**LOC100274196 – Bowman-Birk serine protease inhibitors family domain-containing protein, Zea mays**

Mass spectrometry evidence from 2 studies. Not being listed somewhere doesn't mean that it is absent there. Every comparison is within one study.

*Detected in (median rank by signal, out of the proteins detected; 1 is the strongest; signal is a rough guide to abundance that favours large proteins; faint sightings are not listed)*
- embryo: rank 400 of 1400 (1 study)

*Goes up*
- mature embryo vs immature embryo, in mature zygotic embryos of maize Tuxpeño VS-535 vs immature zygotic embryos of maize Tuxpeño VS-535: quantified only in Mature embryo (n=3)
- PEG osmotic stress vs control in tolerant line, in leaves of popcorn maize seedlings of the osmotic-tolerant inbred line 1824-2: 3.1x (n=3)
- PEG osmotic stress vs control in sensitive line, in leaves of popcorn maize seedlings of the osmotic-sensitive inbred line 1877-3: 9.9x (n=3)